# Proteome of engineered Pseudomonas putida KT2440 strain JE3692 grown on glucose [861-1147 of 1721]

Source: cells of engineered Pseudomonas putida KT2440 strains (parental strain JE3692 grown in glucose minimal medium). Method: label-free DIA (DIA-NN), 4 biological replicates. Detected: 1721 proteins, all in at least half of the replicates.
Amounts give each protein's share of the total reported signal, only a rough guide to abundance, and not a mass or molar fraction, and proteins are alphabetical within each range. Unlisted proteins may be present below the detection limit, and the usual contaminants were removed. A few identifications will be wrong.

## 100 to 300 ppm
- algN (Sigma factor algU regulatory protein AlgN)
- astD (N-succinylglutamate 5-semialdehyde dehydrogenase)
- benA (Benzoate dioxygenase, alpha subunit)
- betA (Oxygen-dependent choline dehydrogenase)
- bkdR (Transcriptional regulator BkdR)
- braG (Branched-chain amino acid ABC transporter, ATP-binding protein)
- cadA-2 (Cadmium translocating P-type ATPase)
- catB (Muconate cycloisomerase)
- ccoN-2 (Cytochrome c oxidase, cbb3-type, subunit I)
- cheY (Chemotaxis protein CheY)
- cmpX (CmpX protein)
- cysH (Phosphoadenosine phosphosulfate reductase)
- def1 (Peptide deformylase 1)
- era (GTPase Era)
- estB (Carboxylesterase)
- fleN (Site-determining protein)
- flhF (Flagellar biosynthetic protein FlhF)
- fliS (Flagellar biosynthetis protein FliS)
- folC (Folylpolyglutamate synthetase)
- fruA (Phosphotransferase system, fructose-specific IIBC component)
- glpE (Thiosulfate sulfurtransferase GlpE)
- hemC (Porphobilinogen deaminase)
- ispA (Geranyltranstransferase)
- ivd (Isovaleryl-CoA dehydrogenase)
- lnt (Apolipoprotein N-acyltransferase)
- metXS (Homoserine O-succinyltransferase)
- mioC (MioC protein)
- msbA (ATP-dependent lipid A-core flippase)
- mscL (Large-conductance mechanosensitive channel)
- nfuA (Fe/S biogenesis protein NfuA)
- pdxB (Erythronate-4-phosphate dehydrogenase)
- petB (Cytochrome b)
- phrB (Deoxyribodipyrimidine photolyase)
- pip (Proline iminopeptidase)
- ppsD (Non-ribosomal siderophore peptide synthetase)
- PP_0002 (Uncharacterized protein PP_0002)
- PP_0017 (Transcriptional regulator MvaT, P16 subunit, putative)
- PP_0166 (HlyD family secretion protein)
- PP_0321 (L-threonine aldolase)
- PP_0412 (Polyamine ABC transporter, periplasmic polyamine-binding protein)
- PP_0566 (Translation initiation factor SUI1)
- PP_0768 (Response regulator/TPR domain protein)
- PP_0804 (Protein secretion ABC efflux system, permease and ATP-binding protein)
- PP_0884 (Dipeptide ABC transporter, periplasmic peptide-binding protein)
- PP_0973 (Nucleoid-associated protein PP_0973)
- PP_0982 (Lipopolysaccharide export system permease protein LptF)
- PP_1134 (FAD-dependent protein C-terminal domain-containing protein)
- PP_1143 (3-hydroxyisobutyrate dehydrogenase family protein)
- PP_1232 (Putative beta-barrel assembly-enhancing protease)
- PP_1235 (AhpC/TSA family protein)
- PP_1353 (Small-conductance mechanosensitive channel)
- PP_1358 (Heme iron utilization protein)
- PP_1373 (Low-affinity inorganic phosphate transporter)
- PP_1510 (Carboxyvinyl-carboxyphosphonate phosphorylmutase, putative)
- PP_1763 (Oxidoreductase, short chain dehydrogenase/reductase family)
- PP_1816 (Alcohol dehydrogenase, zinc-containing)
- PP_2099 (DUF469 domain-containing protein)
- PP_2129 (MOSC domain-containing protein)
- PP_2337 (Aconitate isomerase)
- PP_2442 (UPF0502 protein PP_2442)
- PP_2680 (Aldehyde dehydrogenase family protein)
- PP_2827 (Alcohol dehydrogenase, zinc-containing)
- PP_2932 (Amidase family protein)
- PP_3088 (ImpA N-terminal domain-containing protein)
- PP_3094 (Type VI secretion system lipoprotein TssJ)
- PP_3431 (ThiJ/PfpI family protein)
- PP_3497 (Peptidase, U32 family)
- PP_3547 (Oxidoreductase, short chain dehydrogenase/reductase family)
- PP_3558 (Amino acid transporter, periplasmic amino acid-binding protein, putative)
- PP_3585 (RND transporter, membrane fusion protein)
- PP_3720 (NAD(P)H quinone oxidoreductase, putative)
- PP_3768 (Shikimate 5-dehydrogenase/quinate 5-dehydrogenase family protein)
- PP_4104 (Glutathione S-transferase family protein)
- PP_4147 (Peptide ABC transporter, periplamic peptide-binding protein)
- PP_4260 (FixH family protein)
- PP_4315 (Phenazine biosynthesis protein, PhzF family)
- PP_4399 (Glutamine synthetase, putative)
- PP_4583 (Peptidase, putative)
- PP_4620 (Fumarylacetoacetase)
- PP_4682 (Lipoprotein, putative)
- PP_4704 (DUF748 domain-containing protein)
- PP_4766 (ATP-dependent RNA helicase, DEAD box family)
- PP_4787 (PhoH family protein)
- PP_4789 (Metal ion transporter, putative)
- PP_4802 (UPF0250 protein PP_4802)
- PP_4864 (Branched-chain amino acid ABC transporter, ATP-binding protein)
- PP_4870 (Azurin)
- PP_4910 (Histidine kinase)
- PP_4919 (MutT/nudix family protein)
- PP_4931 (FAD dependent oxidoreductase domain-containing protein)
- PP_4950 (Metalloprotease TldD/E C-terminal domain-containing protein)
- PP_5120 (Aldehyde dehydrogenase)
- PP_5201 (UPF0149 protein PP_5201)
- PP_5231 (Hydrolase, haloacid dehalogenase-like family)
- PP_5258 (Aldehyde dehydrogenase family protein)
- PP_5324 (Response regulator)
- pqqC (Pyrroloquinoline-quinone synthase)
- pyrE (Orotate phosphoribosyltransferase)
- quiP (Acyl-homoserine lactone acylase QuiP)
- ribA (GTP cyclohydrolase-2)
- rimP (Ribosome maturation factor RimP)
- rlmB (23S rRNA (guanosine-2'-O-)-methyltransferase RlmB)
- rlmL (Ribosomal RNA large subunit methyltransferase K/L)
- rsmI (Ribosomal RNA small subunit methyltransferase I)
- secF (Protein-export membrane protein SecF)
- tesB (Acyl-CoA thioesterase II)
- thrB (Homoserine kinase)
- tolA (Biopolymer transport protein TolA)
- tolQ (Biopolymer transport protein TolQ)
- trkA (Potassium uptake protein TrkA)
- trx-1 (Thioredoxin)
- ttg2A (Toluene tolerance ABC efflux transporter, ATP-binding protein)
- ttgA (Probable efflux pump periplasmic linker TtgA)
- xthA (Exodeoxyribonuclease III)

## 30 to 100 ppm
- aer-2 (Aerotaxis receptor Aer-2)
- arsC-1 (Arsenate reductase)
- aspC (Aspartate aminotransferase)
- astB (N-succinylarginine dihydrolase)
- astE (Succinylglutamate desuccinylase)
- bioA (Adenosylmethionine-8-amino-7-oxononanoate aminotransferase)
- cobB (Hydrogenobyrinate a,c-diamide synthase)
- cobO (Cob(I)alamin adenosyltransferase)
- colR (DNA-binding response regulator ColR)
- copB (Copper resistance protein B)
- cpoB (Cell division coordinator CpoB)
- csrA (Translational regulator CsrA)
- cumA (Multicopper oxidase)
- cysA (Sulfate/thiosulfate import ATP-binding protein CysA)
- cysP (Sulfate ABC transporter, periplasmic sulfate-binding protein)
- dacB (D-alanyl-D-alanine carboxypeptidase)
- darP (Dual-action ribosomal maturation protein DarP)
- dnaE (DNA-directed DNA polymerase)
- dppA (Dipeptide ABC transporter, periplasmic dipeptide-binding protein)
- dppD (Dipeptide ABC transporter, ATP-binding protein)
- elbB (Enhancing lycopene biosynthesis protein 2)
- fabZ (3-hydroxyacyl-[acyl-carrier-protein] dehydratase FabZ)
- fadA (3-ketoacyl-CoA thiolase)
- fadDx (Acyl-CoA ligase)
- fkpB (Peptidyl-prolyl cis-trans isomerase)
- flgE (Flagellar hook protein FlgE)
- flgF (Flagellar basal-body rod protein FlgF)
- fliF (Flagellar M-ring protein)
- fliN (Flagellar motor switch protein FliN)
- glgA (Glycogen synthase)
- glnD (Bifunctional uridylyltransferase/uridylyl-removing enzyme)
- hemF (Oxygen-dependent coproporphyrinogen-III oxidase)
- hflX (GTPase HflX)
- hutC (Histidine utilization repressor)
- ilvA-2 (L-threonine dehydratase)
- lpxD (UDP-3-O-acylglucosamine N-acyltransferase)
- mmsA-2 (Methylmalonate semialdehyde dehydrogenase)
- moaB-1 (Molybdenum cofactor biosynthesis protein B)
- mreC (Rod shape determining protein MreC)
- nlpD (Lipoprotein NlpD)
- nudC (NAD-capped RNA hydrolase NudC)
- nuoE (NADH dehydrogenase I, E subunit)
- nuoN (NADH-quinone oxidoreductase subunit N)
- opgH (Glucans biosynthesis glucosyltransferase H)
- pdxJ (Pyridoxine 5'-phosphate synthase)
- pepP (Aminopeptidase P II)
- phaC (Poly(3-hydroxyalkanoate) polymerase 2)
- phoP (Transcriptional regulatory protein PhoP)
- pntB (NAD(P) transhydrogenase subunit beta)
- pprA (Alginate biosynthesis protein PprA)
- PP_0019 (Uncharacterized protein)
- PP_0086 (Dodecin flavoprotein)
- PP_0116 (Lipoprotein, putative)
- PP_0126 (Cytochrome c4)
- PP_0173 (Transcriptional factor-related protein)
- PP_0202 (CBS domain protein)
- PP_0228 (Serine acetyltransferase)
- PP_0425 (OsmC family protein)
- PP_0482 (Ferroxidase)
- PP_0500 (dTDP-4-rhamnose reductase-related protein)
- PP_0501 (NAD-dependent epimerase/dehydratase family protein)
- PP_0512 (Lipoprotein)
- PP_0541 (Acetyltransferase, GNAT family)
- PP_0592 (Oxidoreductase, short chain dehydrogenase/reductase family)
- PP_0657 (Amino acid ABC transporter, periplasmic amino acid-binding protein, putative)
- PP_0658 (Homocysteine S-methyltransferase family protein)
- PP_0711 (Hydrolase, isochorismatase family)
- PP_0742 (Renalase)
- PP_0749 (Uncharacterized protein)
- PP_0769 (Sensor histidine kinase)
- PP_0803 (Protein secretion ABC efflux system, membrane fusion protein)
- PP_0837 (Regulator of flagellation)
- PP_0848 (Donor of Fe2+ and regulator of cysteine desulfurase activity)
- PP_0914 (GGDEF domain protein)
- PP_0925 (Acyl-CoA dehydrogenase)
- PP_1056 (Iron-chelator utilization protein, putative)
- PP_1078 (ABC transporter, ATP-binding protein, putative)
- PP_1122 (OmpA family protein)
- PP_1184 (Dienelactone hydrolase family protein)
- PP_1236 (Glycine cleavage system transcriptional repressor, putative)
- PP_1458 (Metabolite-proton symporter)
- PP_1486 (Polyamine ABC transporter, periplasmic polyamine-binding protein)
- PP_1502 (OmpA family protein)
- PP_1518 (DUF4197 domain-containing protein)
- PP_1617 (Esterase, putative)
- PP_1646 (Thioredoxin, putative)
- PP_1659 (Cytochrome C)
- PP_1743 (Sodium:solute symporter family protein)
- PP_1779 (Lipopolysaccharide ABC export system, ATP-binding protein)
- PP_1793 (Glycosyl transferase, group 2 family protein)
- PP_1842 (Glutamine amidotransferase, class I)
- PP_1894 (Glutathione S-transferase family protein)
- PP_1908 (Peptidase, putative)
- PP_1959 (Uncharacterized protein)
- PP_1998 (Cell division protein)
- PP_2006 (Protein OrfX2/OrfX3/P47 domain-containing protein)
- PP_2081 (Putative phosphoenolpyruvate synthase regulatory protein)
- PP_2144 (Transcriptional regulator, TetR family)
- PP_2187 (Universal stress protein family)
- PP_2307 (CHAD domain-containing protein)
- PP_2310 (Methyl-accepting chemotaxis transducer)
- PP_2323 (Conserved domain protein)
- PP_2380 (Transporter)
- PP_2422 (Alkyl hydroperoxide reductase AhpD)
- PP_2432 (Oxygen-insensitive NAD(P)H nitroreductase)
- PP_2487 (Aldehyde dehydrogenase family protein)
- PP_2550 (Probable transcriptional regulatory protein PP_2550)
- PP_2652 (Hydratase/decarboxylase, putative)
- PP_2700 (AhpC/TSA family protein)
- PP_2736 (Amine oxidase domain-containing protein)
- PP_2877 (Transporter, bile acid/Na+ symporter family)
- PP_3019 (Carbon-nitrogen hydrolase family protein)
- PP_3157 (Inositol monophosphatase family protein)
- PP_3186 (Transcriptional activator, putative)
- PP_3361 (Aminotransferase, class III)
- PP_3406 (Acetyltransferase, GNAT family)
- PP_3591 (Malate dehydrogenase, putative)
- PP_3636 (Sulfonate ABC transporter, periplasmic sulfonate-binding protein, putative)
- PP_3649 (Transcriptional regulator, GntR family)
- PP_3765 (Transcriptional regulator MvaT, P16 subunit, putative)
- PP_3827 (Nitronate monooxygenase)
- PP_4018 (Acetyltransferase, GNAT family)
- PP_4035 (Transporter, NCS1 nucleoside transporter family)
- PP_4067 (Acetyl-CoA carboxylase, biotin carboxylase, putative)
- PP_4197 (Transcriptional regulator, GntR family)
- PP_4259 (Iron-sulfur cluster-binding protein)
- PP_4268 (Nucleoid-associated protein PP_4268)
- PP_4345 (Transcriptional regulator, GntR family)
- PP_4364 (Anti-sigma F factor antagonist, putative)
- PP_4377 (Flagellin FlaG, putative)
- PP_4483 (Basic amino acid ABC transporter, ATP-binding protein)
- PP_4499 (Sua5/YciO/YrdC/YwlC family protein)
- PP_4503 (DNA-binding response regulator)
- PP_4539 (Transcriptional regulator, LysR family)
- PP_4594 (Cystathionine gamma-synthase, putative)
- PP_4642 (Cyclic diguanosine monophosphate-binding protein)
- PP_4720 (RNA binding protein)
- PP_4748 (Amino acid ABC transporter, periplasmic amino acid-binding protein)
- PP_4753 (N-methylproline demethylase, putative)
- PP_4923 (Outer membrane efflux protein)
- PP_4938 (Glycosyl transferase, putative)
- PP_4939 (Glycosyltransferase family 2 protein)
- PP_4983 (Flavin-containing monamine oxidase family protein)
- PP_5090 (Cell division protein)
- PP_5100 (dITP/XTP pyrophosphatase)
- PP_5112 (Zinc protease, putative)
- PP_5196 (Iron ABC transporter, periplasmic iron-binding protein, putative)
- PP_5208 (ABC transporter, permease protein)
- PP_5273 (Oxidoreductase, putative)
- PP_5295 (YicC family protein)
- PP_5378 (Cytochrome c family protein)
- PP_5392 (Beta-propeller fold lactonase family protein)
- prmB (50S ribosomal protein L3 glutamine methyltransferase)
- ptxS (HTH-type transcriptional regulator PtxS)
- queA (S-adenosylmethionine:tRNA ribosyltransferase-isomerase)
- rbsR (Ribose operon repressor)
- recG (ATP-dependent DNA helicase RecG)
- rimO (Ribosomal protein uS12 methylthiotransferase RimO)
- rph (Ribonuclease PH)
- rsmA (Ribosomal RNA small subunit methyltransferase A)
- rsmC (Ribosomal RNA small subunit methyltransferase C)
- rsmH (Ribosomal RNA small subunit methyltransferase H)
- sbcC (Exonuclease SbcC)
- slyD (Peptidyl-prolyl cis-trans isomerase)
- smpB (SsrA-binding protein)
- surE (5'-nucleotidase SurE)
- thiD (Phosphomethylpyrimidine kinase)
- thiO (Glycine oxidase)
- thyA (Thymidylate synthase)
- trmB (tRNA (guanine-N(7)-)-methyltransferase)
- tsaD (tRNA N6-adenosine threonylcarbamoyltransferase)
- ubiF (2-octaprenyl-3-methyl-6-methoxy-1,4-benzoquinol hydroxylase)
- vacJ (VacJ lipoprotein)